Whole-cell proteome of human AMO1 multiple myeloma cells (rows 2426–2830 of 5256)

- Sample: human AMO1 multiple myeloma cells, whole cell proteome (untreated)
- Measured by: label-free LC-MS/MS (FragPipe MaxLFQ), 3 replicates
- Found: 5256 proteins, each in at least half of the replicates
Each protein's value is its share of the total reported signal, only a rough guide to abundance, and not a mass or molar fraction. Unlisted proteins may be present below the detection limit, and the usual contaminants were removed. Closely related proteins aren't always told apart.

Endoplasmic reticulum metallopeptidase 1 (ERMP1): 64 ppm; Serine/threonine-protein kinase D2 (PRKD2): 64 ppm; N-terminal Xaa-Pro-Lys N-methyltransferase 1 (NTMT1): 64 ppm; THO complex subunit 3 (THOC3): 64 ppm; Casein kinase I isoform alpha (CSNK1A1): 64 ppm; Kanadaptin (SLC4A1AP): 64 ppm; U3 small nucleolar ribonucleoprotein protein IMP4 (IMP4): 64 ppm; GA-binding protein subunit beta-1 (GABPB1): 64 ppm; Dynein light chain Tctex-type 1 (DYNLT1): 64 ppm; ADP-dependent glucokinase (ADPGK): 64 ppm; Pseudouridylate synthase 7 homolog (PUS7): 64 ppm; HCLS1-associated protein X-1 (HAX1): 64 ppm; ADP-ribosylation factor-like protein 2-binding protein (ARL2BP): 64 ppm; Ubiquitin-conjugating enzyme E2 A (UBE2A): 64 ppm; Transmembrane emp24 domain-containing protein 1 (TMED1): 64 ppm; Paired amphipathic helix protein Sin3a (SIN3A): 63 ppm; Testis-expressed protein 10 (TEX10): 63 ppm; Transmembrane protein 126A (TMEM126A): 63 ppm; U3 small nucleolar ribonucleoprotein protein IMP3 (IMP3): 63 ppm; Serine/threonine-protein kinase RIO1 (RIOK1): 63 ppm, found in 2 of 3; Chaperone Ric-8A (RIC8A): 63 ppm; Exportin-5 (XPO5): 63 ppm; RUN and FYVE domain-containing protein 1 (RUFY1): 63 ppm; Switch-associated protein 70 (SWAP70): 63 ppm; Golgin subfamily A member 3 (GOLGA3): 63 ppm; RNA polymerase II subunit A C-terminal domain phosphatase (CTDP1): 63 ppm; Thioredoxin-related transmembrane protein 4 (TMX4): 63 ppm.
Cell cycle control protein 50A (TMEM30A): 63 ppm; PRKC apoptosis WT1 regulator protein (PAWR): 63 ppm; Regulator of nonsense transcripts 3B (UPF3B): 63 ppm; Deoxyribonuclease TATDN1 (TATDN1): 63 ppm; DBIRD complex subunit ZNF326 (ZNF326): 63 ppm; FAD synthase (FLAD1): 63 ppm; Charged multivesicular body protein 2a (CHMP2A): 63 ppm; Guanine nucleotide-binding protein G(i) subunit alpha-3 (GNAI3): 63 ppm; GRB10-interacting GYF protein 2 (GIGYF2): 63 ppm; Ribosome biogenesis protein BMS1 homolog (BMS1): 63 ppm; tRNA (guanine-N(7)-)-methyltransferase non-catalytic subunit WDR4 (WDR4): 63 ppm; Inner nuclear membrane protein Man1 (LEMD3): 63 ppm; Protein CUSTOS (CUSTOS): 63 ppm; Erbin (ERBIN): 63 ppm; Glucose-induced degradation protein 8 homolog (GID8): 63 ppm; UPF0449 protein C19orf25 (C19orf25): 63 ppm; Structural maintenance of chromosomes protein 4 (SMC4): 63 ppm; Serine/threonine-protein phosphatase 4 regulatory subunit 2 (PPP4R2): 63 ppm; RNA polymerase-associated protein CTR9 homolog (CTR9): 63 ppm; V-type proton ATPase subunit H (ATP6V1H): 63 ppm; Cleavage and polyadenylation specificity factor subunit 3 (CPSF3): 63 ppm; MYND-type zinc finger-containing chromatin reader ZMYND8 (ZMYND8): 62 ppm; Transcriptional repressor protein YY1 (YY1): 62 ppm; Beta-galactosidase (GLB1): 62 ppm; Charged multivesicular body protein 5 (CHMP5): 62 ppm; Pre-mRNA-splicing factor CWC22 homolog (CWC22): 62 ppm; Phosphatidylinositol-3-phosphatase SAC1 (SACM1L): 62 ppm.
Fibronectin type-III domain-containing protein 3A (FNDC3A): 62 ppm; Iron-sulfur cluster assembly 2 homolog, mitochondrial (ISCA2): 62 ppm; ADP-ribose glycohydrolase MACROD1 (MACROD1): 62 ppm; Formin-binding protein 4 (FNBP4): 62 ppm; Glucosamine 6-phosphate N-acetyltransferase (GNPNAT1): 62 ppm; Tumor necrosis factor receptor superfamily member 10A (TNFRSF10A): 62 ppm; Sorting nexin-6 (SNX6): 62 ppm; Developmentally-regulated GTP-binding protein 2 (DRG2): 62 ppm; Pre-mRNA-splicing factor 38A (PRPF38A): 62 ppm; Ubiquitin-associated domain-containing protein 1 (UBAC1): 62 ppm; Dimethyladenosine transferase (DIMT1): 62 ppm; Histidine--tRNA ligase, mitochondrial (HARS2): 62 ppm; Pyridoxal-dependent decarboxylase domain-containing protein 1 (PDXDC1): 62 ppm; Ashwin (C2orf49): 62 ppm; MRG/MORF4L-binding protein (MRGBP): 62 ppm; Ubiquitin-conjugating enzyme E2 R2 (UBE2R2): 62 ppm; Beta-adrenergic receptor kinase 1 (GRK2): 62 ppm; Butyrophilin subfamily 2 member A1 (BTN2A1): 62 ppm; Nucleolar complex protein 2 homolog (NOC2L): 62 ppm; SEC23-interacting protein (SEC23IP): 62 ppm; Eukaryotic translation initiation factor 4E type 2 (EIF4E2): 62 ppm; Small ribosomal subunit protein uS14m (MRPS14): 62 ppm; NHL repeat-containing protein 3 (NHLRC3): 62 ppm; Pre-mRNA cleavage complex 2 protein Pcf11 (PCF11): 62 ppm; 26S proteasome non-ATPase regulatory subunit 5 (PSMD5): 62 ppm; Prolyl 4-hydroxylase subunit alpha-1 (P4HA1): 62 ppm; Reticulophagy regulator 3 (RETREG3): 61 ppm.
Alpha-actinin-1 (ACTN1): 61 ppm; Formin-binding protein 1 (FNBP1): 61 ppm; Zinc finger RNA-binding protein (ZFR): 61 ppm; Phosphatidylinositol transfer protein alpha isoform (PITPNA): 61 ppm; Leukocyte immunoglobulin-like receptor subfamily B member 4 (LILRB4): 61 ppm; Thioredoxin-like protein 4A (TXNL4A): 61 ppm; Tubulin gamma-1 chain (TUBG1): 61 ppm; Mitochondrial intermediate peptidase (MIPEP): 61 ppm; L-2-hydroxyglutarate dehydrogenase, mitochondrial (L2HGDH): 61 ppm; AH receptor-interacting protein (AIP): 61 ppm; Homer protein homolog 3 (HOMER3): 61 ppm; C-C motif chemokine 3-like 1 (CCL3L1): 61 ppm; Ras-related protein Rab-37 (RAB37): 61 ppm; Vacuolar protein-sorting-associated protein 36 (VPS36): 61 ppm; RAS protein activator like-3 (RASAL3): 61 ppm; CWF19-like protein 1 (CWF19L1): 61 ppm; Cysteine desulfurase (NFS1): 61 ppm; STE20-like serine/threonine-protein kinase (SLK): 61 ppm; Ribosomal RNA processing protein 1 homolog A (RRP1): 61 ppm; Kinesin-like protein KIF13B (KIF13B): 61 ppm; Periodic tryptophan protein 1 homolog (PWP1): 61 ppm; Serine/threonine-protein phosphatase 6 regulatory subunit 1 (PPP6R1): 61 ppm; Ankyrin repeat and KH domain-containing protein 1 (ANKHD1): 61 ppm; Mitochondrial glutamate carrier 1 (SLC25A22): 61 ppm; Thioredoxin-related transmembrane protein 2 (TMX2): 61 ppm; BET1-like protein (BET1L): 61 ppm; Lipopolysaccharide-responsive and beige-like anchor protein (LRBA): 61 ppm.
2',3'-cyclic-nucleotide 3'-phosphodiesterase (CNP): 61 ppm; Coiled-coil domain-containing protein 91 (CCDC91): 61 ppm; 60S ribosomal export protein NMD3 (NMD3): 60 ppm; WD repeat domain phosphoinositide-interacting protein 1 (WIPI1): 60 ppm; E3 ubiquitin-protein ligase RNF25 (RNF25): 60 ppm; Ubiquitin carboxyl-terminal hydrolase 9X (USP9X): 60 ppm; Ras-related protein Rab-9A (RAB9A): 60 ppm; Coiled-coil domain-containing protein 9 (CCDC9): 60 ppm; WD repeat-containing protein 36 (WDR36): 60 ppm; Cytosolic iron-sulfur assembly component 2A (CIAO2A): 60 ppm; Alpha-adducin (ADD1): 60 ppm; Phospholipid hydroperoxide glutathione peroxidase GPX4 (GPX4): 60 ppm; Ubiquitin-protein ligase E3A (UBE3A): 60 ppm; Large ribosomal subunit protein uL15m (MRPL15): 60 ppm; Arf-GAP with coiled-coil, ANK repeat and PH domain-containing protein 1 (ACAP1): 60 ppm; Caspase-6 (CASP6): 60 ppm; AP-1 complex subunit gamma-1 (AP1G1): 60 ppm; Glutamate--cysteine ligase catalytic subunit (GCLC): 60 ppm; Polynucleotide 5'-hydroxyl-kinase NOL9 (NOL9): 60 ppm; CD99 antigen (CD99): 60 ppm; Large ribosomal subunit protein uL3m (MRPL3): 60 ppm; Zinc finger protein 593 (ZNF593): 60 ppm; Isochorismatase domain-containing protein 1 (ISOC1): 60 ppm; Serine/threonine-protein kinase VRK1 (VRK1): 60 ppm; LEM domain-containing protein 2 (LEMD2): 60 ppm; Zinc finger and BTB domain-containing protein 38 (ZBTB38): 60 ppm; DnaJ homolog subfamily C member 11 (DNAJC11): 60 ppm.
Receptor-binding cancer antigen expressed on SiSo cells (EBAG9): 60 ppm; Mannose-1-phosphate guanylyltransferase regulatory subunit alpha (GMPPA): 59 ppm; Centromere protein V (CENPV): 59 ppm; Mannose-1-phosphate guanylyltransferase catalytic subunit beta (GMPPB): 59 ppm; UPF0690 protein C1orf52 (C1orf52): 59 ppm; Rho-associated protein kinase 1 (ROCK1): 59 ppm; ATP-dependent RNA helicase DDX24 (DDX24): 59 ppm; Threonine synthase-like 1 (THNSL1): 59 ppm; Large ribosomal subunit protein bL32m (MRPL32): 59 ppm; Epsin-1 (EPN1): 59 ppm; Cilia- and flagella-associated protein 20 (CFAP20): 59 ppm; Methyl-CpG-binding domain protein 1 (MBD1): 59 ppm; Protein NipSnap homolog 2 (NIPSNAP2): 59 ppm; Mothers against decapentaplegic homolog 4 (SMAD4): 59 ppm; Antigen peptide transporter 2 (TAP2): 59 ppm; GPI-anchor transamidase component PIGS (PIGS): 59 ppm; YTH domain-containing family protein 2 (YTHDF2): 59 ppm; TSC22 domain family protein 4 (TSC22D4): 59 ppm; HIRA-interacting protein 3 (HIRIP3): 59 ppm; Protein MEMO1 (MEMO1): 59 ppm; Insulin receptor (INSR): 59 ppm; Gamma-adducin (ADD3): 59 ppm; NudC domain-containing protein 2 (NUDCD2): 59 ppm; Protein kinase C and casein kinase substrate in neurons protein 2 (PACSIN2): 59 ppm; Lipid droplet-associated hydrolase (LDAH): 59 ppm; Large ribosomal subunit protein mL45 (MRPL45): 59 ppm; Double-strand break repair protein MRE11 (MRE11): 58 ppm.
Ubiquitin-like protein 7 (UBL7): 58 ppm; Ras-related protein Rab-6A (RAB6A): 58 ppm; Replication factor C subunit 5 (RFC5): 58 ppm; E3 ubiquitin-protein ligase KCMF1 (KCMF1): 58 ppm; Protein phosphatase 1L (PPM1L): 58 ppm; Coiled-coil domain-containing protein 50 (CCDC50): 58 ppm; Calcium load-activated calcium channel (TMCO1): 58 ppm; Bis(monoacylglycero)phosphate synthase CLN5 (CLN5): 58 ppm; Protein phosphatase 1A (PPM1A): 58 ppm; Serine protease HTRA2, mitochondrial (HTRA2): 58 ppm; E3 ubiquitin-protein ligase Hakai (CBLL1): 58 ppm; S-adenosylhomocysteine hydrolase-like protein 1 (AHCYL1): 58 ppm; DNA polymerase beta (POLB): 58 ppm; Polypeptide N-acetylgalactosaminyltransferase 2 (GALNT2): 58 ppm; Cyclin-dependent kinase 1 (CDK1): 58 ppm; RNA-binding protein 26 (RBM26): 58 ppm; Mitochondrial carnitine/acylcarnitine carrier protein (SLC25A20): 58 ppm; Zinc finger CCCH domain-containing protein 14 (ZC3H14): 58 ppm; Leukocyte receptor cluster member 8 (LENG8): 58 ppm; Cyclin-dependent kinase 4 inhibitor C (CDKN2C): 58 ppm; Cytotoxic granule associated RNA binding protein TIA1 (TIA1): 58 ppm; Serine/threonine-protein phosphatase 4 regulatory subunit 3A (PPP4R3A): 58 ppm; NADH-ubiquinone oxidoreductase chain 5 (MT-ND5): 57 ppm, found in 2 of 3; 28S rRNA (cytosine-C(5))-methyltransferase (NSUN5): 57 ppm; Tumor necrosis factor receptor type 1-associated DEATH domain protein (TRADD): 57 ppm; CCR4-NOT transcription complex subunit 9 (CNOT9): 57 ppm; RNA helicase aquarius (AQR): 57 ppm.
C-Jun-amino-terminal kinase-interacting protein 4 (SPAG9): 57 ppm; CCR4-NOT transcription complex subunit 2 (CNOT2): 57 ppm; DNA-binding protein RFX5 (RFX5): 57 ppm; Dolichol-phosphate mannosyltransferase subunit 3 (DPM3): 57 ppm; Small ribosomal subunit protein uS2m (MRPS2): 57 ppm; Nuclear pore complex protein Nup205 (NUP205): 57 ppm; Migration and invasion enhancer 1 (MIEN1): 57 ppm; SWI/SNF-related matrix-associated actin-dependent regulator of chromatin subfamily A-like protein 1 (SMARCAL1): 57 ppm; Zinc transporter SLC39A7 (SLC39A7): 57 ppm; Protein unc-45 homolog A (UNC45A): 57 ppm; Cytochrome c oxidase assembly protein COX20, mitochondrial (COX20): 57 ppm; Ufm1-specific protease 2 (UFSP2): 57 ppm; MICOS complex subunit MIC25 (CHCHD6): 57 ppm; NAD-dependent protein deacetylase sirtuin-3, mitochondrial (SIRT3): 57 ppm; Nucleoporin Nup43 (NUP43): 57 ppm; mRNA-decapping enzyme 1A (DCP1A): 57 ppm; GRIP1-associated protein 1 (GRIPAP1): 57 ppm; ATP-dependent RNA helicase DHX30 (DHX30): 57 ppm; Thyroid receptor-interacting protein 11 (TRIP11): 57 ppm; Nucleolar protein 8 (NOL8): 57 ppm; Small ribosomal subunit protein uS17m (MRPS17): 57 ppm; Methylmalonyl-CoA mutase, mitochondrial (MMUT): 57 ppm; Mitogen-activated protein kinase 1 (MAPK1): 57 ppm; Putative E3 ubiquitin-protein ligase UBR7 (UBR7): 57 ppm; Armadillo repeat-containing protein 10 (ARMC10): 57 ppm; Cyclin-dependent kinase 9 (CDK9): 57 ppm; Protein transport protein Sec24A (SEC24A): 57 ppm.
TBC1 domain family member 5 (TBC1D5): 57 ppm; Catenin alpha-1 (CTNNA1): 56 ppm; Alpha-ketoglutarate-dependent dioxygenase FTO (FTO): 56 ppm; Integral membrane protein GPR180 (GPR180): 56 ppm; GDP-L-fucose synthase (GFUS): 56 ppm; PIH1 domain-containing protein 1 (PIH1D1): 56 ppm; Coiled-coil domain-containing protein 174 (CCDC174): 56 ppm; Trafficking protein particle complex subunit 3 (TRAPPC3): 56 ppm; COMM domain-containing protein 6 (COMMD6): 56 ppm; RNA polymerase II subunit A C-terminal domain phosphatase SSU72 (SSU72): 56 ppm; Biliverdin reductase A (BLVRA): 56 ppm; Adipose-secreted signaling protein (ADISSP): 56 ppm; Fatty acid CoA ligase Acsl3 (ACSL3): 56 ppm; Nuclear envelope pore membrane protein POM 121 (POM121): 56 ppm; Mitochondrial fission factor (MFF): 56 ppm; Docking protein 3 (DOK3): 56 ppm; N(6)-adenosine-methyltransferase non-catalytic subunit METTL14 (METTL14): 56 ppm; Nuclear receptor coactivator 5 (NCOA5): 56 ppm; Ubiquitin-like modifier-activating enzyme ATG7 (ATG7): 56 ppm; Mitochondrial ornithine transporter 1 (SLC25A15): 56 ppm; DnaJ homolog subfamily C member 10 (DNAJC10): 56 ppm; Glutamate--cysteine ligase regulatory subunit (GCLM): 56 ppm; Disco-interacting protein 2 homolog B (DIP2B): 56 ppm; Exportin-4 (XPO4): 56 ppm; Ras GTPase-activating protein 2 (RASA2): 56 ppm; NADH dehydrogenase [ubiquinone] 1 alpha subcomplex assembly factor 3 (NDUFAF3): 56 ppm; Splicing regulatory glutamine/lysine-rich protein 1 (SREK1): 56 ppm.
Testis-specific Y-encoded-like protein 5 (TSPYL5): 56 ppm; tRNA (guanine(26)-N(2))-dimethyltransferase (TRMT1): 55 ppm; Erlin-2 (ERLIN2): 55 ppm; B-cell lymphoma/leukemia 10 (BCL10): 55 ppm; TRAF3-interacting JNK-activating modulator (TRAF3IP3): 55 ppm; Mediator of RNA polymerase II transcription subunit 11 (MED11): 55 ppm; PITH domain-containing protein 1 (PITHD1): 55 ppm; Insulin-degrading enzyme (IDE): 55 ppm; Dual specificity mitogen-activated protein kinase kinase 3 (MAP2K3): 55 ppm; Myelin protein zero-like protein 1 (MPZL1): 55 ppm; EKC/KEOPS complex subunit TP53RK (TP53RK): 55 ppm; Opioid growth factor receptor (OGFR): 55 ppm; Calcium/calmodulin-dependent protein kinase type II subunit gamma (CAMK2G): 55 ppm; Ras-related protein Ral-B (RALB): 55 ppm; Sorting nexin-3 (SNX3): 55 ppm; DNA-directed RNA polymerases I, II, and III subunit RPABC5 (POLR2L): 55 ppm; Syntaxin-10 (STX10): 55 ppm; Ras-related protein Rab-4B (RAB4B): 55 ppm; Cyclin-dependent kinase 12 (CDK12): 55 ppm; Steroid receptor RNA activator 1 (SRA1): 55 ppm; Calcium uptake protein 2, mitochondrial (MICU2): 55 ppm; Transportin-2 (TNPO2): 55 ppm; Upstream stimulatory factor 2 (USF2): 55 ppm; Nuclear pore complex protein Nup85 (NUP85): 55 ppm; Transcription initiation factor IIB (GTF2B): 55 ppm; CCR4-NOT transcription complex subunit 7 (CNOT7): 55 ppm; Protein PRRC2C (PRRC2C): 55 ppm.
GPALPP motifs-containing protein 1 (GPALPP1): 55 ppm; Damage-control phosphatase ARMT1 (ARMT1): 55 ppm; EARP and GARP complex-interacting protein 1 (EIPR1): 55 ppm; Endothelin-converting enzyme 1 (ECE1): 55 ppm; Protein RER1 (RER1): 55 ppm; Nuclear pore complex protein Nup160 (NUP160): 54 ppm; DNA topoisomerase 2-alpha (TOP2A): 54 ppm; Serine/threonine-protein phosphatase 6 regulatory subunit 3 (PPP6R3): 54 ppm; Nucleoporin NUP35 (NUP35): 54 ppm; Vacuolar protein sorting-associated protein 11 homolog (VPS11): 54 ppm; Cytosolic iron-sulfur assembly component 2B (CIAO2B): 54 ppm; Rab-like protein 3 (RABL3): 54 ppm; SWI/SNF-related matrix-associated actin-dependent regulator of chromatin subfamily D member 1 (SMARCD1): 54 ppm; Vacuolar protein sorting-associated protein 16 homolog (VPS16): 54 ppm; Ribonuclease P protein subunit p25 (RPP25): 54 ppm; Small ribosomal subunit protein mS37 (CHCHD1): 54 ppm, found in 2 of 3; UDP-N-acetylglucosamine--peptide N-acetylglucosaminyltransferase 110 kDa subunit (OGT): 54 ppm; AT-rich interactive domain-containing protein 1A (ARID1A): 54 ppm; Calcineurin B homologous protein 1 (CHP1): 54 ppm; Polypeptide N-acetylgalactosaminyltransferase 6 (GALNT6): 54 ppm; Apolipoprotein L2 (APOL2): 54 ppm; Splicing factor ESS-2 homolog (ESS2): 54 ppm; Protein YIPF3 (YIPF3): 54 ppm; Early endosome antigen 1 (EEA1): 54 ppm; Integrin beta-7 (ITGB7): 54 ppm; Protein NDRG3 (NDRG3): 54 ppm; P2X purinoceptor 7 (P2RX7): 54 ppm.
L-xylulose reductase (DCXR): 54 ppm; Small ribosomal subunit protein mS26 (MRPS26): 54 ppm; Beta-1,4-galactosyltransferase 3 (B4GALT3): 54 ppm; Phosphopantothenoylcysteine decarboxylase (PPCDC): 54 ppm; Probable ATP-dependent RNA helicase DDX60-like (DDX60L): 54 ppm, found in 2 of 3; Protein PRRC2B (PRRC2B): 54 ppm; Phosphatidate cytidylyltransferase, mitochondrial (TAMM41): 54 ppm; Cysteine protease ATG4B (ATG4B): 54 ppm; SH2B adapter protein 2 (SH2B2): 54 ppm; Acyl-coenzyme A diphosphatase NUDT19 (NUDT19): 54 ppm; EF-hand domain-containing protein D2 (EFHD2): 54 ppm; Neudesin (NENF): 54 ppm; Melanoma inhibitory activity protein 2 (MIA2): 53 ppm; Serpin H1 (SERPINH1): 53 ppm; Importin subunit alpha-1 (KPNA2): 53 ppm; PSME3-interacting protein (PSME3IP1): 53 ppm; Ferritin light chain (FTL): 53 ppm; GRIP and coiled-coil domain-containing protein 2 (GCC2): 53 ppm; Syntaxin-8 (STX8): 53 ppm; Gamma-tubulin complex component 3 (TUBGCP3): 53 ppm; Zinc finger CCHC domain-containing protein 8 (ZCCHC8): 53 ppm; Golgi SNAP receptor complex member 1 (GOSR1): 53 ppm; S1 RNA-binding domain-containing protein 1 (SRBD1): 53 ppm; Induced myeloid leukemia cell differentiation protein Mcl-1 (MCL1): 53 ppm; Pogo transposable element with ZNF domain (POGZ): 53 ppm; ER membrane protein complex subunit 3 (EMC3): 53 ppm; NF-kappa-B-repressing factor (NKRF): 53 ppm.
Inositol 1,4,5-trisphosphate-gated calcium channel ITPR3 (ITPR3): 53 ppm; Upstream stimulatory factor 1 (USF1): 53 ppm; U3 small nucleolar RNA-associated protein 18 homolog (UTP18): 53 ppm; Putative Polycomb group protein ASXL2 (ASXL2): 53 ppm; Cullin-1 (CUL1): 53 ppm; 182 kDa tankyrase-1-binding protein (TNKS1BP1): 53 ppm; Protein ELYS (AHCTF1): 53 ppm; Sestrin-2 (SESN2): 53 ppm; RWD domain-containing protein 4 (RWDD4): 53 ppm; Copper homeostasis protein cutC homolog (CUTC): 53 ppm; Transient receptor potential cation channel subfamily V member 2 (TRPV2): 53 ppm; Cytosolic Fe-S cluster assembly factor NUBP1 (NUBP1): 53 ppm; Zinc finger protein-like 1 (ZFPL1): 53 ppm; DNA replication complex GINS protein PSF3 (GINS3): 53 ppm; Protein XRP2 (RP2): 53 ppm; Uridine-cytidine kinase 2 (UCK2): 53 ppm; Cysteine-rich protein 1 (CRIP1): 53 ppm; PRA1 family protein 2 (PRAF2): 53 ppm; Protein HGH1 homolog (HGH1): 52 ppm; Integrator complex subunit 9 (INTS9): 52 ppm; Rab3 GTPase-activating protein catalytic subunit (RAB3GAP1): 52 ppm; Endoplasmic reticulum junction formation protein lunapark (LNPK): 52 ppm; Cleavage stimulation factor subunit 1 (CSTF1): 52 ppm; Large ribosomal subunit protein uL24m (MRPL24): 52 ppm; Selenoprotein S (SELENOS): 52 ppm; Glycolipid transfer protein (GLTP): 52 ppm; Integrator complex subunit 13 (INTS13): 52 ppm.
Large ribosomal subunit protein uL2m (MRPL2): 52 ppm; Large ribosomal subunit protein uL13m (MRPL13): 52 ppm; N-acetyltaurine hydrolase (PTER): 52 ppm; Phosphorylated adapter RNA export protein (PHAX): 52 ppm; ADP-ribosylhydrolase ARH3 (ADPRS): 52 ppm; Mitochondrial import receptor subunit TOM34 (TOMM34): 52 ppm; Metal transporter CNNM3 (CNNM3): 52 ppm; Gamma-tubulin complex component 2 (TUBGCP2): 52 ppm; Caspase activity and apoptosis inhibitor 1 (CAAP1): 52 ppm; Myelin expression factor 2 (MYEF2): 52 ppm; LysM and putative peptidoglycan-binding domain-containing protein 3 (LYSMD3): 52 ppm; Integrator complex subunit 14 (INTS14): 52 ppm; Retinoblastoma-binding protein 5 (RBBP5): 52 ppm; WD repeat-containing protein 3 (WDR3): 52 ppm; GTP-binding protein 1 (GTPBP1): 52 ppm; A-kinase anchor protein 9 (AKAP9): 52 ppm; E3 SUMO-protein ligase NSE2 (NSMCE2): 52 ppm; AP-3 complex subunit mu-1 (AP3M1): 52 ppm; Palmitoyl-protein thioesterase 1 (PPT1): 52 ppm; Methylthioribose-1-phosphate isomerase (MRI1): 52 ppm; Protein scribble homolog (SCRIB): 52 ppm; Zinc finger CCCH domain-containing protein 13 (ZC3H13): 52 ppm; Protein transport protein Sec16A (SEC16A): 52 ppm; FAS-associated death domain protein (FADD): 52 ppm; ER membrane protein complex subunit 2 (EMC2): 52 ppm; EKC/KEOPS complex subunit LAGE3 (LAGE3): 52 ppm; 5'(3')-deoxyribonucleotidase, cytosolic type (NT5C): 52 ppm.
Kynurenine--oxoglutarate transaminase 3 (KYAT3): 52 ppm; Cleavage stimulation factor subunit 2 tau variant (CSTF2T): 52 ppm; G patch domain-containing protein 8 (GPATCH8): 52 ppm; Hsp70-binding protein 1 (HSPBP1): 52 ppm; RRP12-like protein (RRP12): 52 ppm; Ras-related GTP-binding protein A (RRAGA): 52 ppm; Ubiquitin-associated protein 2 (UBAP2): 52 ppm; ADP-ribosylation factor GTPase-activating protein 3 (ARFGAP3): 52 ppm; E3 ubiquitin-protein ligase BRE1A (RNF20): 51 ppm; RNA-binding protein 12B (RBM12B): 51 ppm; Syntaxin-4 (STX4): 51 ppm; Crooked neck-like protein 1 (CRNKL1): 51 ppm; Rho-related GTP-binding protein RhoG (RHOG): 51 ppm; CLIP-associating protein 2 (CLASP2): 51 ppm; RAB7A-interacting MON1-CCZ1 complex subunit 1 (RIMOC1): 51 ppm; Inositol polyphosphate 1-phosphatase (INPP1): 51 ppm; PHD finger protein 10 (PHF10): 51 ppm; Protein spinster homolog 1 (SPNS1): 51 ppm; Cytokine-like nuclear factor N-PAC (GLYR1): 51 ppm; Small ribosomal subunit protein uS5m (MRPS5): 51 ppm; Ras suppressor protein 1 (RSU1): 51 ppm; Large ribosomal subunit protein uL14m (MRPL14): 51 ppm; Sideroflexin-4 (SFXN4): 51 ppm; Large ribosomal subunit protein mL44 (MRPL44): 51 ppm; Surfeit locus protein 6 (SURF6): 51 ppm; Dual specificity tyrosine-phosphorylation-regulated kinase 1A (DYRK1A): 51 ppm; Alpha-N-acetylglucosaminidase (NAGLU): 51 ppm.